Tafa2, Chemokine-like protein TAFA-2 in Mus musculus [Q7TPG7]

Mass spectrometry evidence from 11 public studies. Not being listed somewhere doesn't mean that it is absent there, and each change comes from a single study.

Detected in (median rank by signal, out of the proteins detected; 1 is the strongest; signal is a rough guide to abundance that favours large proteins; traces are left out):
* cerebrospinal fluid | no. 830 of 2200 (3 studies, 580 to 1500)
* hippocampus | no. 3200 of 6500 (3 studies, 1800 to 4900)
* hippocampal neurons | no. 4200 of 8000 (1 study)
* cortical neurons | no. 4100 of 6900 (1 study)
* primary neurons | no. 4900 of 9200 (1 study)

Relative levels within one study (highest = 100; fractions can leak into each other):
* hippocampus 100, frontal cortex 91, septum 67, olfactory bulb 54, down to striatum 47

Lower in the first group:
* 4 weeks vs 1 week of age, in brain of C57BL/6J mice: 1.6-fold (n=9)
* spared nerve injury vs sham, 14 days after surgery, in L3-5 dorsal root ganglia of 4-week-old female mice: 1.6-fold (n=5)
* spared nerve injury vs sham, 14 days after surgery, in L3-5 dorsal root ganglia of 4-week-old male mice: 1.6-fold (n=6)

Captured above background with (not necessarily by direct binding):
* anti-IgLON5 antibody-induced IgLON5 cluster proximity labeling vs control IgG labeling, in primary hippocampal neurons from wild-type neonatal mice cultured to DIV12, biotinylated by antibody-guided proximity labeling: 4.1-fold (n=4)